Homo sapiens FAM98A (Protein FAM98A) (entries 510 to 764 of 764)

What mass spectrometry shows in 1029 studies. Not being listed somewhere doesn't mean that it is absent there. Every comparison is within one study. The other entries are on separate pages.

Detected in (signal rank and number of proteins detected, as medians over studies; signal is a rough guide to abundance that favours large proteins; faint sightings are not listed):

  RS4;11 cells — no. 3200 of 5800 (1 study)
  breast — no. 3400 of 6600 (2 studies, 2600 to 4200)
  PLB-985 cells — no. 3200 of 5900 (1 study)
  iPSC-derived retinal pigment epithelium — no. 3600 of 7600 (1 study)
  KM12SM cells — no. 3400 of 6700 (1 study)
  high-grade glioma — no. 2800 of 4600 (1 study)
  HUVEC-CS cells — no. 3200 of 5900 (1 study)
  cerebellum — no. 2600 of 3800 (1 study)
  trophoblast stem cells — no. 3000 of 5200 (2 studies, 2700 to 3400)
  primary hepatocytes — no. 3100 of 5400 (2 studies, 3000 to 3300)
  mature monocyte-derived dendritic cells — no. 2600 of 3800 (1 study)
  NIH:OVCAR-3 cells — no. 3000 of 4900 (1 study)
  iPSC-derived cardiac cells — no. 3500 of 6800 (1 study)
  induced neurons — no. 3700 of 7600 (3 studies, 3200 to 4400)
  SIG-M5 cells — no. 3300 of 5800 (1 study)
  HK-2 cells (Homo sapiens with Severe acute respiratory syndrome coronavirus 2) — no. 2800 of 4300 (1 study)
  peripheral blood AML blasts — no. 3200 of 5500 (1 study)
  cortical organoids — no. 3300 of 6100 (1 study)
  kidney cortex — no. 3400 of 6200 (1 study)
  naive T cells — no. 3200 of 5400 (1 study)
  LX-2 cells — no. 3700 of 7300 (2 studies, 3000 to 4400)
  TT cells — no. 3900 of 8100 (1 study)
  iPSC-derived microglia — no. 3500 of 6700 (2 studies, 3400 to 3600)
  MM6 cells — no. 3300 of 5900 (1 study)
  prefrontal cortex — no. 4000 of 8500 (1 study)
  cervical squamous cell carcinoma cells — no. 3400 of 6300 (1 study)
  jejunal enteroids — no. 3500 of 6700 (1 study)
  Kasumi-1 cells — no. 2900 of 4500 (3 studies, 1800 to 3400)
  MEL202 R625G-DEG cells — no. 3900 of 7900 (1 study)
  Huh7 cells (Homo sapiens with SARS coronavirus) — no. 3500 of 6500 (1 study)
  colon — no. 2900 of 4400 (3 studies, 2700 to 3200)
  EOL-1 cells — no. 3300 of 5900 (1 study)
  CaOV3 cells — no. 3100 of 5000 (1 study)
  OVSAHO cells — no. 3100 of 5000 (1 study)
  choroid plexus organoids — no. 3500 of 6300 (1 study)
  neural stem cells — no. 4000 of 8400 (2 studies, 3500 to 4600)
  H4 cells — no. 3200 of 5100 (1 study)
  intestinal epithelial cell monolayers — no. 3300 of 5500 (1 study)
  pancreatic stroma — no. 3200 of 5300 (1 study)
  SK-MEL-239 cells — no. 3000 of 4700 (1 study)
  enteroids — no. 3500 of 6300 (1 study)
  CD4+ CAR-T cells — no. 3200 of 5100 (1 study)
  kidney organoids — no. 2900 of 4200 (1 study)
  HEL cells — no. 3300 of 5500 (1 study)
  testis — no. 3400 of 5700 (1 study)
  neural progenitor cells — no. 3800 of 7300 (3 studies, 1500 to 4000)
  Ewing sarcoma cells — no. 3800 of 7300 (1 study)
  jejunal enterocytes — no. 3600 of 6200 (1 study)
  naive pluripotent stem cells — no. 3000 of 4300 (1 study)
  iPSC-derived neural cells — no. 4100 of 8300 (1 study)
  1BR3-hTERT cells — no. 3900 of 7400 (1 study)
  CD8+ CAR-T cells — no. 3600 of 6400 (1 study)
  intestinal organoid monolayers (Homo sapiens with microbial community) — no. 3600 of 6300 (1 study)
  urinary bladder — no. 3100 of 4600 (1 study)
  KG-1a cells — no. 3600 of 6000 (1 study)
  NB4 cells — no. 3600 of 6000 (1 study)
  iPSC-derived midbrain dopaminergic neurons — no. 3900 of 6800 (2 studies, 2900 to 4900)
  synovial membrane — no. 3900 of 7000 (1 study)
  iPSC-derived neuronal cells — no. 4100 of 7600 (1 study)
  iPSC-derived macrophages — no. 3400 of 5300 (3 studies, 2300 to 5100)
  double-positive cells — no. 3600 of 5800 (1 study)
  UT-7 cells — no. 3700 of 5900 (1 study)
  kidney — no. 3800 of 6400 (1 study)
  peripheral blood leukemia cells — no. 3600 of 5600 (3 studies, 2700 to 3800)
  vertebra bone marrow — no. 3500 of 5400 (1 study)
  colon organoids — no. 4200 of 7500 (1 study)
  neurons — no. 3700 of 5800 (1 study)
  sperm — no. 3500 of 5000 (3 studies, 2700 to 4500)
  midbrain organoids — no. 3900 of 6300 (1 study)
  kidney tubulointerstitium — no. 4100 of 6800 (1 study)
  jejunal mucosa — no. 3900 of 6400 (1 study)
  transplanted colon organoids — no. 4000 of 6700 (1 study)
  MOLT-4 cells — no. 3900 of 6100 (1 study)
  SCaBER cells — no. 3600 of 5400 (1 study)
  GP2d cells — no. 3900 of 6200 (1 study)
  ML-2 cells — no. 3800 of 5800 (1 study)
  metastatic pancreatic ductal adenocarcinoma tumor — no. 4200 of 7000 (1 study)
  ME-1 cells — no. 3900 of 5800 (1 study)
  retinal pigment epithelium — no. 4300 of 7100 (1 study)
  skin tumor — no. 4200 of 6500 (1 study)
  mesangial cells — no. 4300 of 6800 (1 study)
  colon goblet cells — no. 4300 of 6800 (1 study)
  OCI-AML5 cells — no. 4000 of 5900 (1 study)
  CD34+ hematopoietic stem/progenitor cells — no. 4400 of 7000 (1 study)
  iPSC-derived dopaminergic neurons — no. 4900 of 8800 (1 study)
  AsPC-1 cells — no. 4400 of 6700 (1 study)
  embryoid bodies — no. 4600 of 7200 (1 study)
  hESC-derived organoids — no. 4700 of 7200 (1 study)
  NCI-H660 cells — no. 5500 of 9500 (1 study)
  MCF7 and T47D cells — no. 5000 of 7400 (1 study)

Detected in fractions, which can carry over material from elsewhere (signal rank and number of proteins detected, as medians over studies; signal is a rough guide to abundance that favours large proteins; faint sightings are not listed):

  HEK293 cells, exported nanoparticle-condensate complexes — no. 94 of 2500 (1 study)
  IMR-90 cells, insoluble fraction — no. 260 of 7300 (1 study)
  HEK293F cells, sucrose cushion pellet — no. 230 of 2000 (1 study)
  engineered vascular tissue, ECM-enriched extract (guanidine) — no. 660 of 7800 (1 study)
  fibroblasts, organelles (Homo sapiens with Murine respirovirus) — no. 980 of 6700 (1 study)
  fibroblasts, organelles — no. 1000 of 6700 (1 study)
  brain microvascular endothelial cells, extracellular vesicles — no. 740 of 2900 (1 study)
  glioblastoma cells, mitochondria-associated membranes — no. 1300 of 7500 (1 study)
  U2OS cells, chromatin — no. 910 of 3600 (2 studies)
  HEK293 cells, Sarkosyl-soluble fraction — no. 880 of 3300 (1 study)
  fetal cortex cerebroids, soluble ECM fraction — no. 810 of 2800 (1 study)
  metastatic melanoma tissue, extracellular vesicles — no. 1200 of 6000 (1 study)
  engineered vascular tissue, soluble extract — no. 1400 of 8100 (1 study)
  BLaER1 cells, chromatin — no. 1100 of 4800 (1 study)
  iPSC-derived cardiac fibroblast matrix, decellularized extracellular matrix — no. 1300 of 5700 (1 study)
  HEK293F cells, cytoplasm — no. 1300 of 5700 (1 study)
  HEK293T cells, microsomes — no. 1600 of 6400 (1 study)
  fibroblasts, nucleus (Homo sapiens with Murine respirovirus) — no. 1900 of 6600 (1 study)
  IMR-90 cells, soluble fraction — no. 2100 of 7100 (1 study)

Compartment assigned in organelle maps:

  nucleus — U2OS cells, NCI-H1975 cells, NCI-H2009 cells, NCI-H727 cells, MRC-5 cells
  ribosome — U2OS cells, iNeurons, CFBE41o- cells

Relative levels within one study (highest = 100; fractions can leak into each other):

  thyroid cancer cells 100, pleura cancer cell lines 100, central nervous system cancer cell lines 77, autonomic ganglia cancer cell lines 74, down to biliary tract cancer cell lines 39
  hepatic stellate cells 100, liver sinusoidal endothelial cells 60, hepatocytes 49, Kupffer cells 17
  U-937 cells 100, HEL92.1.7 cells 74, PL-21 cells 70, SD-1 cells 69, down to OCI-AML2 cells 20
  SU.86.86 cells 100, KYSE-270 cells 57, COR-L24 cells 43, TT cells 32
  HEK293T cells 100, SK-N-AS cells 84, CAL-33 cells 46, Jurkat cells 38
  U2OS cells 100, HEK293T cells 85, RPE1 cells 76, HCT116 cells 54
  SNU-182 cells 100, PLC/PRF/5 cells 92, HuH-6 cells 85, HuH-1 cells 80, down to Hep3B cells 44
  NCI-H2030 cells 100, BLM cells 87, SK-MEL-147 cells 85, NCI-H1975 cells 84, down to Jurkat cells 45
  HPAC cells 100, PANC-1 cells 98, Panc 10.05 cells 90, MIA PaCa-2 cells 86, down to AsPC-1 cells 33
  SNU-182 cells 100, PLC/PRF/5 cells 92, Huh-6 cells 85, HuH-1 cells 80, down to PH5CH-LTm cells 34
  GIN28 cells 100, GIN31 cells 65, astrocytes 64, GIN8 cells 39
  pancreatic stellate cells 100

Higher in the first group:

  primary B cells isolated from human peripheral blood and cultured | EBV infection (2 days) vs uninfected | 1.6-fold (n=3)
  primary B cells isolated from human peripheral blood and cultured | EBV infection (4 days) vs uninfected | 2.3-fold (n=3)
  primary B cells isolated from human peripheral blood and cultured | EBV infection (7 days) vs uninfected | 2.3-fold (n=3)
  primary B cells isolated from human peripheral blood and cultured | EBV infection (14 days) vs uninfected | 2.2-fold (n=3)
  primary B cells isolated from human peripheral blood and cultured | EBV infection (28 days) vs uninfected | 2.3-fold (n=3)
  surgically resected breast tissue from patients with triple-negative breast cancer | triple-negative breast tumor vs matched adjacent non-tumor tissue | 1.6-fold (n=9)
  primary chronic lymphocytic leukemia B cells from peripheral blood of patients, cultured ex vivo | 48 h after BCR stimulation vs before stimulation | 2.8-fold (n=6)
  primary chronic lymphocytic leukemia B cells from peripheral blood of patients, cultured ex vivo | 96 h after BCR stimulation vs before stimulation | 1.8-fold (n=6)
  human HEK293T cells | OX40L overexpression vs wild type | 1.5-fold (n=4)
  3D spheroids of primary human hepatocytes | serum-free substitute vs fetal bovine serum at seeding, 2 weeks culture | 1.8-fold (n=4)
  human hTERT RPE-1 retinal pigment epithelial cells | ionizing radiation-induced senescence vs proliferating cells | 1.7-fold (n=4)
  day-12 induced neurons derived from human H9 embryonic stem cells | ATG12 knockout vs wild type | 1.4-fold (n=3)
  human iPSC-derived endothelial cells vs human induced pluripotent stem cells | iPSC-derived endothelial cells (day 21) vs undifferentiated iPSCs | 2-fold (n=3)
  immortalized human KM155C25 skeletal muscle satellite cells | differentiation day 4 (96 h) vs proliferating myoblasts (day -1) | 1.3-fold (n=3)
  liver tissue from patients with hepatocellular carcinoma | hepatocellular carcinoma tumor vs adjacent non-tumor tissue | 1.7-fold (n=124)
  formalin-fixed paraffin-embedded liver tissue from patients with hepatocellular carcinoma | lymphocyte-rich hepatocellular carcinoma vs adjacent normal tissue | 1.6-fold (n=13)
  lung tissue of non-small cell lung cancer patients | lung tumor vs normal tumor-adjacent tissue | 1.7-fold (n=25)
  IL-2 expanded human MAIT cells isolated from blood and cultured | stimulation (anti-CD3/CD28, IL-12, IL-18, 18 h) vs IL-2 only | 1.5-fold (n=4)
  human MCF10A cells | TGF-β1 (10 days) vs untreated | 1.5-fold (n=2)
  human MDA-MB-231 breast cancer cells | palbociclib (7 days) vs DMSO, serum-free medium for the last 24 h | 1.4-fold (n=3)
  human pancreatic ductal adenocarcinoma cells | JWJ-01-306 (5 days) vs DMSO | 1.5-fold (n=3)
  human PC3 prostate cancer cells vs human RWPE-1 benign prostate epithelial cells | PC3 prostate cancer cells vs benign RWPE-1 cells, both in MEM | 1.5-fold (n=3)
  in vitro stimulated primary human T cells | chronic vs acute stimulation at day 6 | 1.8-fold (n=3)

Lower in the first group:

  human A549 lung adenocarcinoma cells pre-treated with interferon alpha | RTCB knockout vs non-targeting control, both pre-treated with interferon alpha | 2.7-fold (n=4)
  primary human brain astrocytes cultured from healthy cortical tissue | HIV-1 and SARS-CoV-2 co-infection vs mock | 1.4-fold (n=3)
  human cerebral organoids derived from stem cells | day 25 vs day 0 of differentiation | 1.5-fold (n=4)
  human cerebral organoids derived from stem cells | day 43 vs day 0 of differentiation | 1.6-fold (n=4)
  human cerebral organoids derived from stem cells | day 70 vs day 0 of differentiation | 1.5-fold (n=4)
  human cerebral organoids derived from stem cells | day 120 vs day 0 of differentiation | 1.4-fold (n=4)
  10-week cortical organoids differentiated from human induced pluripotent stem cells vs human induced pluripotent stem cells (UCLiOO017-A-1 line) | cortical organoids (IDMA medium) vs undifferentiated iPSCs | 3-fold (n=3)
  10-week cortical organoids differentiated from human induced pluripotent stem cells vs human induced pluripotent stem cells (UCLiOO017-A-1 line) | cortical organoids (BrainPhys medium) vs undifferentiated iPSCs | 2.5-fold (n=3)
  embryoid bodies differentiated from human hi12 iPSCs vs human hi12 induced pluripotent stem cells | embryoid bodies vs iPSCs | 1.5-fold (n=3)
  microdissected parenchymal regions of pancreas from pancreatic ductal adenocarcinoma patients | neoplastic parenchyma vs histologically healthy acinar parenchyma | 4.3-fold (n=9)
  human HEK293 cells | MRPS27 knockout vs wild type | 1.7-fold (n=4)
  human HEK293T cells | cysteine-free medium vs complete medium (24 h) | 1.6-fold (n=4)
  induced hepatocytes differentiated from human iPSCs in culture vs human induced pluripotent stem cells | induced hepatocytes vs iPSCs, both control | 1.6-fold (n=5)
  human hiPSC-derived Ngn2-induced neurons vs human hiPSCs | Ngn2-induced neurons (18 days) vs hiPSCs | 2.6-fold (n=2)
  H9 human embryonic stem cells differentiating into induced neurons by NGN2 induction | day 1 vs day 0 of neuronal differentiation | 1.9-fold (n=2)
  H9 human embryonic stem cells differentiating into induced neurons by NGN2 induction | day 2 vs day 0 of neuronal differentiation | 2.3-fold (n=2)
  H9 human embryonic stem cells differentiating into induced neurons by NGN2 induction | day 4 vs day 0 of neuronal differentiation | 2.2-fold (n=2)
  H9 human embryonic stem cells differentiating into induced neurons by NGN2 induction | day 6 vs day 0 of neuronal differentiation | 2.5-fold (n=2)
  H9 human embryonic stem cells differentiating into induced neurons by NGN2 induction | day 12 vs day 0 of neuronal differentiation | 2-fold (n=2)
  human iPSC-derived NGN2-induced glial-free excitatory neurons (igNeurons) differentiated from iPSCs | 9 days of differentiation vs undifferentiated iPSCs | 2.5-fold (n=3)
  human iPSC-derived NGN2-induced glial-free excitatory neurons (igNeurons) differentiated from iPSCs | day 40 neurons vs undifferentiated iPSCs | 3.3-fold (n=3)
  human iPSC-derived cells carrying doxycycline-inducible NGN2, cultured feeder-free | day 7 of neuronal induction vs undifferentiated iPSCs | 1.6-fold (n=3)
  human iPSC-derived cells carrying doxycycline-inducible NGN2, cultured feeder-free | day 14 of neuronal induction vs undifferentiated iPSCs | 2.8-fold (n=3)
  human KOLF2.1J iPSCs differentiated into neurons in culture | day 3 of neuronal differentiation vs undifferentiated iPSCs | 1.8-fold (n=5)
  human KOLF2.1J iPSCs differentiated into neurons in culture | day 7 of neuronal differentiation vs undifferentiated iPSCs | 2-fold (n=5)
  human KOLF2.1J iPSCs differentiated into neurons in culture | day 10 of neuronal differentiation vs undifferentiated iPSCs | 2.4-fold (n=5)
  human KOLF2.1J iPSCs differentiated into neurons in culture | day 14 of neuronal differentiation vs undifferentiated iPSCs | 2.7-fold (n=5); this study has 2 more such comparisons
  human NGN3-inducible iPSC-derived neurons (NGN3m line) differentiated in culture | day 3 vs day 0 of doxycycline-induced NGN3 differentiation | 2-fold (n=3)
  human NGN3-inducible iPSC-derived neurons (NGN3m line) differentiated in culture | day 5 vs day 0 of doxycycline-induced NGN3 differentiation | 1.5-fold (n=3)
  human Ff-I01 iPSCs differentiated into hepatocyte-like cells in 2D culture | day 4 of differentiation vs day 0 iPSCs | 1.4-fold (n=2)
  human Ff-I01 iPSCs differentiated into hepatocyte-like cells in 2D culture | day 7 of differentiation vs day 0 iPSCs | 2.5-fold (n=3)
  human Ff-I01 iPSCs differentiated into hepatocyte-like cells in 2D culture | day 9 of differentiation vs day 0 iPSCs | 2.2-fold (n=3)
  human Ff-I01 iPSCs differentiated into hepatocyte-like cells in 2D culture | day 11 of differentiation vs day 0 iPSCs | 2.2-fold (n=3); this study has 3 more such comparisons
  human LUHMES cells differentiated towards neurons in culture | day 15 of differentiation vs day 0, wild type | 1.9-fold (n=3)
  WHO grade I meningioma tumour tissue from patients | formalin-fixed paraffin-embedded vs fresh frozen preservation | 1.7-fold (n=8)
  formalin-fixed paraffin-embedded pancreas tissue from people | pancreatic ductal adenocarcinoma vs normal | 1.6-fold (n=9)
  human SH-SY5Y neuroblastoma cells | differentiated vs undifferentiated, wild type | 1.6-fold (n=3)
  human pluripotent stem cells differentiating into cerebral organoids | 8 days vs 0 min of differentiation | 1.3-fold (n=4)
  human SW620 colorectal cancer cells | oxaliplatin vs untreated, both with OGT knockdown | 3-fold (n=3)
  human SW620 colorectal adenocarcinoma cells vs human SW480 colorectal adenocarcinoma cells | SW620 vs SW480 cells | 1.5-fold (n=3)
  tissue-engineered human veins | reconditioning with whole blood vs decellularized | 1.4-fold (n=15)

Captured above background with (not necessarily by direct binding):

  anti-HA pull-downs from human A549 cells expressing HA-tagged viral proteins | HA-SARS-CoV-2 N pull-down vs control pull-down | 5-fold (n=4)
  co-immunoprecipitations from human A549-ACE2 cells | anti-SND1 pull-down vs IgG, uninfected cells | 2.5-fold (n=2)
  co-immunoprecipitations from human A549-ACE2 cells | anti-SND1 pull-down vs IgG, SARS-CoV-2 infected cells | 2.1-fold (n=2)
  pull-downs with NeutrAvidin beads from lysates of human bone marrow stromal cells | 6psHA pull-down vs biotin alone | quantified only in 6psHA (n=5)
  pull-downs with NeutrAvidin beads from lysates of human bone marrow stromal cells | ppsHA pull-down vs biotin alone | quantified only in ppsHA (n=5)
  pull-downs from cultured human cells | RPS3 pull-down vs control pull-down | 2.8-fold (n=3)
  streptavidin bead pull-downs from lysates of differentiated human KM571 muscle cells | LNA phosphorothioate SSO pull-down vs beads alone | 36-fold (n=3)
  streptavidin bead pull-downs from lysates of differentiated human KM571 muscle cells | 2'MOE phosphorothioate SSO pull-down vs beads alone | 20-fold (n=3)
  streptavidin bead pull-downs from lysates of differentiated human KM571 muscle cells | tcDNA phosphorothioate SSO pull-down vs beads alone | 33-fold (n=3)
  streptavidin bead pull-downs from lysates of differentiated human KM571 muscle cells | tcDNA TSB-C1 pull-down vs beads alone | 29-fold (n=3)
  streptavidin bead pull-downs from lysates of differentiated human KM571 muscle cells | tcDNA TSB-T3 pull-down vs beads alone | 27-fold (n=3)
  nuclear extract pull-downs from human diffuse midline glioma cells | CBX2 pull-down vs parental control | quantified only in CBX2 wild-type (n=3)
  anti-EZH2 pull-downs from human DIPG007 diffuse midline glioma cells vs anti-IgG control pull-downs from human DIPG007 diffuse midline glioma cells | EZH2 pull-down vs IgG control | quantified only in EZH2 IP (n=3)
  streptavidin pull-downs of biotinylated proteins from human Flp-In T-REx 293 cells expressing FLAG-TurboID constructs | FLAG-TurboID-UPF1 vs FLAG-TurboID alone, in SMG7 knockout cells | quantified only in UPF1 SMG7 KO (n=3)
  streptavidin pull-downs of biotinylated proteins from human Flp-In T-REx 293 cells expressing FLAG-TurboID constructs | FLAG-TurboID-UPF1 vs FLAG-TurboID alone, in SMG7 knockout cells with SMG5 knockdown | quantified only in UPF1 KO+SMG5 KD (n=3)
  anti-FLAG pull-downs from human HEK Flp-In T-REx 293 cells | N-terminally FLAG-HA-tagged FAM98A pull-down vs parental cells without construct | 11-fold (n=3)
  anti-FLAG pull-downs from human HEK Flp-In T-REx 293 cells | C-terminally FLAG-HA-tagged FAM98A pull-down vs parental cells without construct | 15-fold (n=3)
  anti-FLAG immunoprecipitates from human HEK293 cells expressing FLAG-PYROXD1 vs anti-FLAG immunoprecipitates from human HEK293 cells (parental) | FLAG-PYROXD1 pull-down vs parental control, with NADP+ | 2-fold (n=3)
  streptavidin pull-downs of biotinylated proteins from human HEK293 cells | APEX2-CFTR WT pull-down vs non-transfected cells | quantified only in APEX2-CFTR WT (n=3)
  pull-downs with recombinant AMP-Rlig1 from lysates of human HEK293 Rlig1-knockout cells vs pull-downs with beads alone from lysates of human HEK293 Rlig1-knockout cells | AMP-Rlig1 pull-down vs bead control, menadione-treated cells | 4.5-fold (n=3)
  StrepII pull-downs from human HEK293T cells | StrepII-GIGYF2 pull-down vs mock transfection beads | 2.7-fold (n=3)
  StrepII pull-downs from human HEK293T cells | StrepII-GIGYF2 pull-down with RNase A vs mock transfection beads | 4.6-fold (n=3)
  human 293T cells expressing APEX2 alone or APEX2-tagged ER exit site components | APEX2-SEC13 vs APEX2 alone, in parental cells | quantified only in PAR SEC13 (n=4)
  human 293T cells expressing APEX2 alone or APEX2-tagged ER exit site components | APEX2-SEC23B vs APEX2 alone, in parental cells | quantified only in PAR SEC23B (n=4)
  human 293T cells expressing APEX2 alone or APEX2-tagged ER exit site components | APEX2-SEC12 vs APEX2 alone, in TECPR2 mutant cells | quantified only in MUT SEC12 (n=4)
  human 293T cells expressing APEX2 alone or APEX2-tagged ER exit site components | APEX2-SEC13 vs APEX2 alone, in TECPR2 mutant cells | quantified only in MUT SEC13 (n=4); this study has 4 more such comparisons
  anti-HA pull-downs from human HEK293T cells | HA-NS1 (F103/M106, G184) pull-down vs untransfected control | 38-fold (n=4)
  anti-HA pull-downs from human HEK293T cells | full-length HA-NS1 (PR8, S103/I106, G184) pull-down vs untransfected control | 7.9-fold (n=4)
  streptavidin pull-downs of APEX2-labelled proteins from doxycycline-induced human HEK293T cells expressing APEX2 fusion constructs | wild-type TTP-APEX2 pull-down vs GFP-APEX2 control | 2.3-fold (n=3)
  anti-FLAG pull-downs from human HEK293T cells transfected with N-terminal Strep-Flag-tagged constructs | CEP70 CC1-2 fragment pull-down vs RAF1 control pull-down | 4.3-fold (n=6)
  anti-FLAG pull-downs from human HEK293T cells | induced MC089-FLAG pull-down vs empty vector pull-down | 5.2-fold (n=4)
  anti-HA pull-downs from human HEK293T cells transiently expressing HA-tagged proteins | HA-PRRC2B long pull-down vs HA-mCherry control | 26-fold (n=4)
  anti-HA pull-downs from human HEK293T cells transiently expressing HA-tagged proteins | HA-PRRC2B short pull-down vs HA-mCherry control | 2.9-fold (n=4)
  anti-FLAG pull-downs from human HEK293T cells | RPL28-9xFLAG pull-down vs parental HEK293T pull-down | 2-fold (n=4)
  anti-HA pull-downs from human HepG2-NTCP cells transfected with empty vector or HA-tagged hepatitis B virus core protein | HBc-HA pull-down vs empty vector control pull-down | quantified only in HBc-HA (n=3)
  anti-HA pull-downs from human Huh7.5 hepatoma cells | HA-tagged IGF2BP2 pull-down vs empty-vector control pull-down, Zika virus-infected | 3.4-fold (n=5)
  2'O-Me RNA antisense affinity purifications from human umbilical vein endothelial cells (HUVEC) lysates | cZNF292 circRNA probe pull-down vs control probe pull-down | 2.8-fold (n=8)
  immunoprecipitates from human induced pluripotent stem cells | anti-FUS IP vs anti-Flag control IP, FUS P525L mutant, arsenite-stressed | quantified only in P525L arsenite FUS IP (n=3)
  streptavidin pull-downs with biotinylated monobodies from human K562 cell lysate | AS25 monobody pull-down vs HA4 Y87A control monobody pull-down | quantified only in AS25 (n=3)
  TNF receptor complexes pulled down with TNF from human melanoma cells | biotinylated TNF pulldown vs unlabeled TNF control | 2.9-fold (n=3)
  RNA pull-downs from differentiated primary human skeletal muscle myotubes | TMEM9B-AS1 RNA pull-down vs negative control RNA pull-down | 15-fold (n=3)
  anti-FOSL1 immunoprecipitates from in vitro differentiated human Th17 cells derived from umbilical cord blood naive CD4+ T cells | FOSL1 pull-down vs control IgG | quantified only in FOSL1 IP (n=3)
  nucleic acid affinity pull-downs from lysates of human THP-1 cells | poly(I:C) vs poly(C) | 2.3-fold (n=4)
  nucleic acid affinity pull-downs from lysates of human THP-1 cells | poly(A:U) vs poly(U) | 3.3-fold (n=4)
  pull-downs from human TREx-BCBL1-RTA B cell lymphoma cells latently infected with KSHV | anti-SFPQ pull-down vs IgG pull-down, latent cells | 14-fold (n=2)
  anti-GFP pull-downs from human U2OS cells | GFP-TPX2 pull-down vs GFP alone | quantified only in GFP-TPX2 (n=3)
  streptavidin pull-downs of APEX-biotinylated proteins from tetracycline-induced human U2OS cells under sodium arsenate stress | G3BP1-APEX vs NES-APEX pull-down, both with DMSO and arsenate stress | 2.2-fold (n=3)
  streptavidin pull-downs of APEX-biotinylated proteins from tetracycline-induced human U2OS cells under sodium arsenate stress | G3BP1-APEX vs NES-APEX pull-down, both with QUMA-1 and arsenate stress | 2.9-fold (n=4)
  streptavidin pull-downs of biotinylated proteins from human U87-MG cells expressing doxycycline-induced MX2 constructs with TurboID | MX2-TurboID fusion vs TurboID released from MX2 (T2A control), no interferon | quantified only in MX2 -IFN (n=4)

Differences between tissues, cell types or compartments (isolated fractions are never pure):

  Homo sapiens | blood outgrowth endothelial cells vs umbilical vein endothelial cells, both untreated | 1.5-fold higher (n=3)
  Homo sapiens CD4+ T cells | nucleus vs cytosol, resting cells | 1.7-fold lower (n=3)
  Homo sapiens CD4+ T cells | membrane/organelle fraction vs cytosol, resting cells | 1.7-fold lower (n=3)
  Homo sapiens cultured cells | nucleus vs cytoplasm in mock-infected cells | 3.3-fold higher (n=4)
  Homo sapiens | cultured fibroblasts vs cultured keratinocytes | 1.9-fold higher (n=5)
  Homo sapiens | fibroblasts vs embryonic stem cells | 1.8-fold higher (n=3)
  Homo sapiens foreskin fibroblasts | nuclear vs cytoplasmic fraction, mock-infected | 2.2-fold lower (n=3)
  Homo sapiens | HUVECs vs iPSCs | 2-fold higher (n=3)
  extracellular vesicles from conditioned medium of human Jurkat cells | 100,000 g pellet vs 10,000 g pellet | 2.5-fold higher (n=3)
  human neural stem cells | nucleus vs whole cell input | 1.9-fold higher (n=4)
  human neural stem cells | nucleus vs cytosol | 1.6-fold higher (n=4)
  Homo sapiens | type 2 vs type 1 fibres, before training | 2.1-fold lower (n=5)

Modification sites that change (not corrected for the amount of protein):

  S283 phosphorylation (Q8NCA5): human PANC-1 pancreatic carcinoma cells | vvDD-IL2 vaccinia virus infection vs mock | 2.2-fold higher (n=4)
  S285 phosphorylation (Q8NCA5): human BL-2 Burkitt lymphoma cells | 30 min anti-IgM stimulation vs unstimulated, both with DMSO solvent | 2.2-fold higher (n=2)
  S285 phosphorylation (Q8NCA5): human retinal pigment epithelial cells | USP7 inhibitor (2 h) vs untreated | 1.6-fold higher (n=3)
  S285 phosphorylation (Q8NCA5): human retinal pigment epithelial cells | USP7 inhibitor (4 h) vs untreated | 1.8-fold higher (n=2)
  S285 phosphorylation (Q8NCA5): human retinal pigment epithelial cells | okadaic acid vs untreated | 1.5-fold higher (n=3)
  S285 phosphorylation (Q8NCA5): human skin-derived mast cells cultured from skin | SCF (30 min) vs untreated | 3.6-fold higher (n=3)
  S285 phosphorylation (Q8NCA5): human skin-derived mast cells cultured from foreskin tissue | SCF (30 min) vs untreated | 3.6-fold higher (n=3)